Homo sapiens DNA polymerase alpha subunit B (POLA2) (entries 1 to 261 of 522)

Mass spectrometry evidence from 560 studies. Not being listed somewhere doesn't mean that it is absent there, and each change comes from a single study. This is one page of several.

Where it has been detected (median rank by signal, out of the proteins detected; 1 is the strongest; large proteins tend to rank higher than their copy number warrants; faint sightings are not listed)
HEK293A cells | rank 600 of 4400 (1 study)
1321N1 cells | rank 1600 of 11000 (1 study)
QBI-293 cells | rank 1400 of 7000 (1 study)
SCaBER cells | rank 1300 of 5400 (1 study)
Flp-In T-REx 293 cells | rank 1700 of 8300 (1 study)
lymphoma cell lines | rank 1900 of 9100 (1 study)
mammary epithelial and breast cancer cell lines | rank 1300 of 4300 (1 study)
OCI cells | rank 1100 of 2900 (1 study)
HEK293T cells (Homo sapiens with Severe acute respiratory syndrome coronavirus 2) | rank 1500 of 5200 (1 study)
D283 Med cells | rank 2100 of 9600 (1 study)
293T cells (Homo sapiens with Severe acute respiratory syndrome coronavirus 2) | rank 1900 of 7600 (1 study)
SW620 cells | rank 1800 of 6500 (5 studies, 1300 to 2700)
vertebra bone marrow | rank 1600 of 5400 (1 study)
JeKo-1 cells | rank 1700 of 5500 (1 study)
U1 cells (Homo sapiens with Human immunodeficiency virus 1) | rank 1800 of 6400 (1 study)
prostate tumor orthograft (Homo sapiens with Mus musculus) | rank 1300 of 3100 (1 study)
Ramos cells | rank 1900 of 6600 (3 studies, 1700 to 2700)
Merkel cell carcinoma xenograft tumor (Homo sapiens with Mus musculus) | rank 2500 of 11000 (1 study)
IMR-90 cells | rank 2100 of 7500 (1 study)
Flp-In 293 cells | rank 2100 of 7700 (1 study)
C-28/I2 cells | rank 1500 of 3800 (1 study)
pelvis bone marrow | rank 1800 of 5500 (1 study)
HL-60 cells | rank 1800 of 5500 (4 studies, 1200 to 2800)
LS1034 cells | rank 2200 of 7900 (1 study)
LX-2 cells | rank 2100 of 7300 (2 studies, 1900 to 2300)
NT2-D1 cells | rank 1700 of 4800 (1 study)
NCI-H660 cells | rank 2400 of 9500 (1 study)
BxPC-3 cells | rank 1500 of 3400 (2 studies, 1400 to 1500)
JJN-3 cells | rank 2300 of 8400 (1 study)
HEK293 cells | rank 2000 of 6100 (43 studies, middle half 1500 to 2700)
MelJuSo cells | rank 2100 of 6700 (1 study)
LM3 cells | rank 1900 of 5300 (1 study)
HEK293T cells | rank 1900 of 5600 (38 studies, middle half 1500 to 2400)
melanoma cells | rank 2200 of 7400 (1 study)
EBC-1 cells | rank 1800 of 5000 (2 studies, 1800 to 1900)
MRC-5 cells | rank 1600 of 3500 (1 study)
OV81.2 cells | rank 2200 of 7200 (1 study)
HAP1 cells | rank 2200 of 7100 (10 studies, middle half 2000 to 2600)
Huh7 xenograft tumor (Homo sapiens with Mus musculus) | rank 1800 of 4400 (1 study)
U937 cells | rank 2100 of 5800 (5 studies, 1700 to 2900)
22Rv1 cells | rank 1900 of 5100 (5 studies, 1800 to 3600)
embryoid bodies | rank 2300 of 7200 (1 study)
LS180 cells | rank 2800 of 11000 (1 study)
OPM-2 cells | rank 2500 of 8100 (1 study)
SU-DIPGXIII cells | rank 1400 of 2600 (1 study)
293T cells | rank 2000 of 5400 (2 studies, 1900 to 2200)
KGN cells | rank 1600 of 3500 (1 study)
UM-UC-3 cells | rank 1800 of 4100 (2 studies, 1800 to 1900)
hESC-derived organoids | rank 2400 of 7200 (1 study)
Huh7 cells (Homo sapiens with Severe acute respiratory syndrome coronavirus 2) | rank 2500 of 7600 (1 study)
NCI-H929 cells | rank 2700 of 8500 (1 study)
cervical squamous cell carcinoma cells | rank 2300 of 6300 (1 study)
H9 embryonic stem cells | rank 2000 of 4600 (1 study)
GP2d cells | rank 2300 of 6200 (1 study)
LN-229 cells | rank 1600 of 2900 (1 study)
PANC-1 cells | rank 2700 of 7800 (3 studies, 1200 to 3000)
U2OS cells | rank 2400 of 6700 (12 studies, middle half 2200 to 3300)
A549-ACE2 cells | rank 2300 of 5700 (3 studies, 1900 to 3200)
DLD-1 cells | rank 2500 of 6600 (5 studies, 1600 to 3400)
umbilical vein endothelial cells | rank 2400 of 6500 (1 study)
colon cancer cells | rank 2400 of 6100 (1 study)
NCI-H1975 cells | rank 2700 of 7900 (1 study)
induced pluripotent stem cells | rank 2700 of 7800 (13 studies, middle half 2400 to 3600)
Ishikawa cells | rank 2500 of 6800 (1 study)
HEK293 Flp-In cells | rank 2800 of 8400 (1 study)
SK-N-BE(2) cells | rank 2500 of 6600 (2 studies, 2200 to 2800)
SW480 cells | rank 2600 of 6900 (7 studies, 1600 to 3500)
NALM-6 cells | rank 2800 of 8100 (1 study)
bladder cancer cell lines | rank 2200 of 4900 (1 study)
A673 cells | rank 2400 of 5900 (2 studies, 2300 to 2400)
SD-1 cells | rank 2300 of 5700 (1 study)
A549-ACE2 cells (Homo sapiens with Severe acute respiratory syndrome coronavirus 2) | rank 2400 of 5700 (3 studies, 2000 to 3300)
iPS cells | rank 2100 of 4300 (3 studies, 2000 to 3900)
OCI-AML2 cells | rank 2400 of 6100 (1 study)
RKO cells | rank 2500 of 6500 (6 studies, 1800 to 4700)
MO3.13 cells | rank 1800 of 3200 (1 study)
A431 cells | rank 2800 of 8000 (2 studies)
OCI-AML3 cells | rank 2200 of 5100 (2 studies, 1800 to 2600)
RS4;11 cells | rank 2400 of 5800 (1 study)
Jurkat cells | rank 2600 of 6300 (16 studies, middle half 1700 to 2900)
ML-2 cells | rank 2400 of 5800 (1 study)
pancreatic stellate cells | rank 2100 of 4200 (1 study)
neural progenitor cells | rank 2800 of 7500 (2 studies, 2700 to 2900)
hematopoietic stem cells | rank 1900 of 3500 (1 study)
MM.1S cells | rank 2500 of 5900 (7 studies, 1600 to 2900)
SNU-423 cells | rank 2600 of 6600 (1 study)
neural stem cells | rank 3000 of 8400 (2 studies, 2900 to 3000)
A431/CCKBR cells | rank 1900 of 3500 (1 study)
prostate cancer organoids | rank 2700 of 7100 (1 study)
HMC3 cells | rank 2900 of 8100 (2 studies, 1500 to 4300)
HEL cells | rank 2400 of 5500 (1 study)
MM6 cells | rank 2500 of 5900 (1 study)
KG-1a cells | rank 2500 of 6000 (1 study)
PLB-985 cells | rank 2500 of 5900 (1 study)
MOLT-4 cells | rank 2500 of 5600 (2 studies, 1700 to 3200)
embryonic stem cells | rank 2800 of 7200 (5 studies, 2000 to 4000)
SK-MEL-147 cells | rank 3000 of 8000 (1 study)
RPMI-8226 cells | rank 2600 of 6200 (2 studies, 2200 to 3000)
KYSE-270 cells | rank 3000 of 8300 (1 study)
PL-21 cells | rank 2500 of 5700 (1 study)
prostate cancer cells | rank 3300 of 9600 (1 study)
osteosarcoma cells | rank 2800 of 7100 (1 study)
A549 cells (Homo sapiens with Simian adenovirus Y25 with Severe acute respiratory syndrome coronavirus 2) | rank 2700 of 6400 (1 study)
K562 cells | rank 2700 of 6200 (19 studies, middle half 2100 to 3100)
OCI-AML5 cells | rank 2600 of 5900 (1 study)
SNU-C5 cells (Homo sapiens with Escherichia coli) | rank 3200 of 9100 (1 study)
KG-1 cells | rank 2600 of 6000 (1 study)
giant cell tumor of bone cells | rank 2900 of 7000 (1 study)
HUVEC-CS cells | rank 2600 of 5900 (1 study)
A2780 cells | rank 2900 of 7300 (3 studies, 2300 to 3200)
HT-1080 cells | rank 3100 of 8200 (3 studies, 2700 to 3400)
T-ALL cells | rank 3000 of 7500 (1 study)
GAMG cells | rank 2900 of 7000 (2 studies, 2100 to 3700)
tumor pericytes | rank 2600 of 5600 (1 study)
PNT1A cells | rank 2500 of 5300 (1 study)
neuroblastoma cells | rank 2100 of 3800 (1 study)
MFM223 and MDA-MB-231 cells | rank 2900 of 6900 (1 study)
LP-1 cells | rank 3100 of 8100 (1 study)
SKM-1 cells | rank 2700 of 6000 (1 study)
SK-MEL-2 cells | rank 2800 of 6600 (1 study)
LS174T cells | rank 2700 of 6000 (1 study)
MDA-MB-468 cells | rank 3300 of 8800 (2 studies, 3200 to 3400)
WaGa cells (Homo sapiens with Merkel cell polyomavirus) | rank 2300 of 4200 (1 study)
THP-1 cells | rank 2700 of 6000 (9 studies, middle half 1700 to 3200)
SIG-M5 cells | rank 2700 of 5800 (1 study)
glioblastoma cells | rank 2600 of 5400 (2 studies, 1200 to 4000)
EA.hy926 cells | rank 3100 of 7900 (2 studies, 3100 to 3200)
MCF-7 cells | rank 2900 of 6600 (17 studies, middle half 2600 to 3600)
SUM159PT cells | rank 2700 of 6000 (4 studies, 1100 to 3800)
SNU-C5 cells | rank 3200 of 8000 (1 study)
SK-N-BE(2) cells (Homo sapiens with Human alphaherpesvirus 3) | rank 2700 of 5600 (1 study)
KM12C cells | rank 2900 of 6800 (1 study)
SK-MEL-28 cells | rank 3700 of 11000 (1 study)
TEX cells | rank 2900 of 6800 (1 study)
KBM-7 cells | rank 3100 of 7500 (1 study)
RC-K8 cells | rank 3200 of 7800 (1 study)
NB4 cells | rank 2800 of 6000 (1 study)
LM2 cells | rank 3100 of 7400 (1 study)
MIA PaCa-2 cells | rank 3000 of 6800 (5 studies, 2400 to 4500)
BLM cells | rank 3200 of 7700 (1 study)
SaOS-2 cells | rank 2700 of 5400 (2 studies, 2100 to 3200)
RPE1 cells | rank 2200 of 3800 (2 studies, 2000 to 2500)
SEM cells | rank 3300 of 8100 (1 study)
HaCaT cells | rank 3300 of 8400 (3 studies, 2500 to 5100)
CD34+ hematopoietic stem/progenitor cells | rank 3000 of 7000 (1 study)
MV4-11 cells | rank 3000 of 6700 (5 studies, 2700 to 4000)
KM12SM cells | rank 3000 of 6700 (1 study)
colorectal cancer organoids | rank 2900 of 6300 (2 studies, 2600 to 3300)
HCT116 cells | rank 3000 of 6700 (17 studies, middle half 2500 to 3900)
LNCaP cells | rank 3000 of 6600 (3 studies, 2600 to 3800)
A549 cells (Homo sapiens with Influenza B virus) | rank 2700 of 5300 (1 study)
MKL-1 cells (Homo sapiens with Merkel cell polyomavirus) | rank 2300 of 3900 (1 study)
SQ20B cells | rank 2100 of 3200 (1 study)
HEL92.1.7 cells | rank 2800 of 5800 (1 study)
A375 cells | rank 2900 of 6200 (10 studies, middle half 2300 to 3700)
stem cell-derived cerebral organoids | rank 2800 of 5600 (1 study)
Burkitt lymphoma tumor | rank 2600 of 4900 (1 study)
HPB-ALL cells | rank 2100 of 3200 (1 study)
2102Ep cells | rank 2100 of 3200 (1 study)
trophectoderm-like cells | rank 3500 of 8600 (1 study)
Mono-Mac-6 cells | rank 2900 of 6000 (1 study)
Ewing sarcoma xenograft tumors (Homo sapiens with Mus musculus) | rank 2800 of 5600 (1 study)
ERα-CALUX cells | rank 2600 of 4700 (1 study)
cultured breast cell line | rank 3200 of 6900 (1 study)
SKOV3-IP1 cells | rank 3000 of 6300 (1 study)
OCI-Ly1 cells | rank 3400 of 7900 (1 study)
LNCaP AI cells | rank 3100 of 6700 (1 study)
T-REx-293 cells | rank 3200 of 7100 (2 studies, 2700 to 3700)
Huh7 cells | rank 3300 of 7500 (8 studies, middle half 2800 to 3900)
CHME3 cells | rank 2300 of 3800 (1 study)
ES-2 cells | rank 2700 of 4800 (1 study)
ALL-SIL cells | rank 2200 of 3300 (1 study)
UT-7 cells | rank 2900 of 5900 (1 study)
OECM-1 cells | rank 3100 of 6700 (1 study)
1BR3-hTERT cells | rank 3300 of 7400 (1 study)
CD8+ CAR-T cells | rank 3100 of 6400 (1 study)
COR-L24 cells | rank 3600 of 8500 (1 study)
urothelial cells (Homo sapiens with BK polyomavirus) | rank 3400 of 7500 (1 study)
BJ-5ta cells | rank 3100 of 6400 (1 study)
T47D cells | rank 3100 of 6400 (2 studies, 3000 to 3200)
EOL-1 cells | rank 3000 of 5900 (1 study)
cardiac organoids | rank 3200 of 6600 (1 study)
A1847 cells | rank 2600 of 4400 (1 study)
OMM2.5 cells | rank 2300 of 3400 (1 study)
T cells | rank 2600 of 4400 (3 studies, 1600 to 3500)
MOLM-13 cells | rank 3000 of 5800 (3 studies, 2100 to 3300)
NCI-H1568 cells | rank 3400 of 7200 (1 study)
PC-3 cells | rank 3400 of 7200 (6 studies, 2100 to 4400)
SCC61 cells | rank 2300 of 3300 (1 study)
hTERT RPE-1 cells | rank 3400 of 7100 (3 studies, 2400 to 3700)
colon organoids | rank 3500 of 7500 (1 study)
A549 cells (Homo sapiens with Human adenovirus C serotype 5) | rank 3000 of 5600 (1 study)
AC16 cells | rank 3200 of 6500 (2 studies, 2500 to 3900)
BT-549 cells | rank 3400 of 7200 (2 studies, 3200 to 3700)
TIG-3 cells | rank 3300 of 6700 (1 study)
JHOC-5 cells | rank 3300 of 6900 (2 studies, 3100 to 3600)
Kasumi-1 cells | rank 2700 of 4500 (3 studies, 2600 to 3000)
DAOY cells | rank 3100 of 5900 (2 studies, 2700 to 3600)
BT-474 cells | rank 3200 of 6100 (3 studies, 2000 to 3800)
ovarian clear cell carcinoma cells | rank 3200 of 6100 (1 study)
EGI-1 cells | rank 3100 of 5800 (1 study)
A549 cells (Homo sapiens with Severe acute respiratory syndrome coronavirus 2) | rank 3000 of 5500 (2 studies, 2300 to 3700)
H441 cells | rank 3600 of 7700 (2 studies, 3300 to 3800)
LOUCY cells | rank 2500 of 3600 (1 study)
CCRF-CEM cells | rank 2500 of 3600 (1 study)
renal proximal tubular epithelial cells (Homo sapiens with BK polyomavirus) | rank 3600 of 7500 (1 study)
143B cells | rank 2800 of 4500 (1 study)
CD4+ T cells | rank 3600 of 7700 (2 studies, 3600 to 3700)
U251 cells | rank 3400 of 6600 (2 studies, 3100 to 3600)
cultured cancer cells | rank 3800 of 8300 (1 study)
MAST109 cells | rank 3900 of 8700 (1 study)
DU145 cells | rank 3300 of 6200 (2 studies, 3200 to 3300)
SK-N-BE(2)-C cells | rank 2800 of 4700 (1 study)
HFFF-TERT fibroblasts (Homo sapiens with Vaccinia virus) | rank 3500 of 6900 (2 studies, 2800 to 4200)
SW1463 cells | rank 3900 of 8600 (1 study)
bone marrow mesenchymal stem cells | rank 3500 of 7100 (1 study)
T24 cells | rank 3700 of 7700 (2 studies, 3100 to 4200)
IGROV1 cells | rank 3000 of 5200 (1 study)
iPSC-derived cardiomyocytes | rank 4400 of 11000 (1 study)
BT-20 cells | rank 3800 of 8100 (1 study)
A549-ACE2 cells (Homo sapiens with Severe acute respiratory syndrome-related coronavirus) | rank 3200 of 5700 (1 study)
THP-1 cells (Homo sapiens with Semliki Forest virus) | rank 3000 of 4900 (1 study)
mobilized peripheral blood CD34+ cells | rank 3800 of 8300 (1 study)
BeWo b30 cells | rank 2700 of 4000 (1 study)
BE(2)-C cells | rank 3100 of 5400 (2 studies, 1900 to 4400)
urothelial cells | rank 3700 of 7500 (1 study)
skin-derived mast cells | rank 2700 of 4100 (1 study)
Hep3B2.1-7 cells | rank 3500 of 6600 (1 study)
A549 cells | rank 3500 of 6500 (21 studies, middle half 2600 to 3900)
H4 cells | rank 3100 of 5100 (1 study)
HaCaT cells (Homo sapiens with Human alphaherpesvirus 1) | rank 3300 of 5800 (1 study)
fibroblasts | rank 3700 of 7500 (2 studies, 2900 to 4500)
Mast97 cells | rank 4000 of 8700 (1 study)
HFFF-TERT fibroblasts (Homo sapiens with Human betaherpesvirus 5) | rank 3400 of 6200 (1 study)
cholangiocytes | rank 3800 of 7500 (1 study)
SW1990 cells | rank 3700 of 7000 (1 study)
HFFF-TERT fibroblasts | rank 3600 of 6900 (2 studies, 3000 to 4300)
A549 cells (Homo sapiens with Influenza A virus) | rank 3700 of 7100 (4 studies, 2600 to 4700)
glioma stem cells | rank 4100 of 8500 (2 studies, 2400 to 5800)
SET-2 cells | rank 3400 of 5900 (1 study)
RCC4 cells | rank 3500 of 6300 (1 study)
renal proximal tubular epithelial cells | rank 3900 of 7500 (1 study)
OVCAR-8 cells | rank 3500 of 6300 (2 studies, 3500 to 3600)
SU.86.86 cells | rank 4000 of 7900 (1 study)
RD cells | rank 3900 of 7700 (2 studies, 3400 to 4500)
mesenchymal stem cells | rank 3900 of 7500 (1 study)
H460 cells | rank 3600 of 6500 (1 study)
induced neurons | rank 4100 of 8100 (2 studies, 1800 to 6300)
jejunal enteroids | rank 3700 of 6700 (1 study)
dermal fibroblasts | rank 3600 of 6100 (2 studies, 3100 to 4000)
iPSC-derived neurons | rank 3600 of 6300 (2 studies, 3000 to 4300)
CD4+ CAR-T cells | rank 3200 of 5100 (1 study)
SCC13 cells | rank 3000 of 4400 (1 study)
Caco-2 cells (Homo sapiens with Severe acute respiratory syndrome coronavirus 2) | rank 3900 of 7400 (1 study)
osteoblasts | rank 3900 of 7100 (1 study)
pancreatic cancer cells | rank 3900 of 7000 (2 studies, 3600 to 4200)
ME-1 cells | rank 3500 of 5800 (1 study)
cancer cell lines | rank 3900 of 6900 (2 studies, 2700 to 5100)
Caco-2 cells | rank 3900 of 7100 (2 studies, 3900 to 4000)
foreskin fibroblasts | rank 4000 of 7200 (1 study)
leukemic stem/progenitor cells | rank 4100 of 7800 (1 study)